## Danio rerio ass1 (Argininosuccinate synthase)

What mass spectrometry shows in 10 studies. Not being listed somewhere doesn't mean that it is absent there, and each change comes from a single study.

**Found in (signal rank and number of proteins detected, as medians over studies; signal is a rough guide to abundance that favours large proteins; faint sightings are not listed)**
- PAC2 cells  #740 of 6400 (1 study)
- eye  #630 of 2700 (1 study)
- sperm  #960 of 4700 (1 study)
- larva  #1100 of 3700 (2 studies, 740 to 1500)
- atrium  #1700 of 5300 (1 study)
- endothelial cells  #1200 of 2000 (1 study)
- embryo  #2800 of 7700 (1 study)
- larval trunk  #3400 of 5700 (1 study)

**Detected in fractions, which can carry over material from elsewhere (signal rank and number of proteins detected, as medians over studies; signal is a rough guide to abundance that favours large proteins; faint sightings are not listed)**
- lens, cortex  #120 of 1600 (1 study)
- lens, nucleus  #180 of 1500 (1 study)

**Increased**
- day 14 (stationary phase) vs day 8 (exponential phase) [zebrafish PAC2 embryonic cell line cultured cells]: 1.8-fold (n=4)
- day 28 (late stationary phase) vs day 4 (early exponential phase) [zebrafish PAC2 embryonic cell line cultured cells]: 2.6-fold (n=3)
- day 18 (early stationary phase) vs day 7 (mid-exponential phase) [zebrafish PAC2 embryonic cell line cultured cells]: 2.5-fold (n=3)

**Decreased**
- eif2b3 knockout vs wild type [deyolked whole zebrafish larvae]: 5-fold (n=3)